Trypanosoma cruzi Tc00.1047053509455.114 – Uncharacterized protein [Q4DIB5]

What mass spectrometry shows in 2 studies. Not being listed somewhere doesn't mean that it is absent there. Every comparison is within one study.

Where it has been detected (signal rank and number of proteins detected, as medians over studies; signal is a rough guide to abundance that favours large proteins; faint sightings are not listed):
- epimastigotes [rank 990 of 7500 (1 study)]
- trypomastigotes [rank 1400 of 3400 (1 study)]
- amastigotes [rank 1900 of 4700 (1 study)]
- cultured cells [rank 1900 of 3200 (1 study)]

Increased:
- Trypanosoma cruzi Sylvio X10 metacyclic trypomastigotes purified from culture vs Trypanosoma cruzi Sylvio X10 epimastigotes from axenic culture | metacyclic trypomastigotes vs epimastigotes | 1.4-fold (n=4)

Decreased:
- Trypanosoma cruzi CL Brener parasites | amastigote vs epimastigote stage | 2.6-fold (n=8)
- Trypanosoma cruzi Sylvio X10 amastigotes purified from infected H9-C2 cardiomyocyte cultures vs Trypanosoma cruzi Sylvio X10 epimastigotes from axenic culture | amastigotes vs epimastigotes | 1.9-fold (n=4)
- Trypanosoma cruzi Sylvio X10 cell culture-derived trypomastigotes from infected H9-C2 cardiomyocyte cultures vs Trypanosoma cruzi Sylvio X10 epimastigotes from axenic culture | cell-derived trypomastigotes vs epimastigotes | 1.4-fold (n=4)